== Probable phosphatase YPO2037/y2275/YP_1880 (YPO2037), Yersinia pestis ==

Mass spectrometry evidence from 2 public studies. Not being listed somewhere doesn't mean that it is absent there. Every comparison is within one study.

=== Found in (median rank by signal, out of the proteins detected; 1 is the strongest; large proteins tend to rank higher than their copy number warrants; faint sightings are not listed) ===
- cultured cells  #610 of 1600 (1 study)

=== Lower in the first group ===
- hdfR deletion vs wild type, grown at 21 °C [Yersinia pestis KIM10+ grown in LB broth at 21 °C to mid-exponential phase]: 1.6x (n=5)
- hdfR deletion vs wild type, grown at 37 °C [Yersinia pestis KIM10+ grown in LB broth at 37 °C to mid-exponential phase]: 2x (n=5)